CD274 molecule (Cd274), Rattus norvegicus

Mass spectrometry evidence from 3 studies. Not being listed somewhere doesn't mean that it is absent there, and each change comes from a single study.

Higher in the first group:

lung tissue of rats | 3 h after oleic acid vs before treatment | 1.6x (n=3)
lung tissue of rats | 24 h after oleic acid vs before treatment | 1.6x (n=3)
rat alveolar macrophage NR8383 cells | iE-DAP (24 h) vs untreated | 2.3x (n=4)
rat alveolar macrophage NR8383 cells | iE-DAP with CDX vs iE-DAP alone | 1.6x (n=4)

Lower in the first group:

angiotumoroids of primary rat breast tumor cells co-cultured with adipose-derived microvascular fragments in low-attachment culture vs spheroids of rat adipose-derived microvascular fragments grown in low-attachment culture | angiotumoroid (tumor cells plus microvascular fragments) vs microvascular fragment spheroid | quantified only in MVF spheroid (n=4)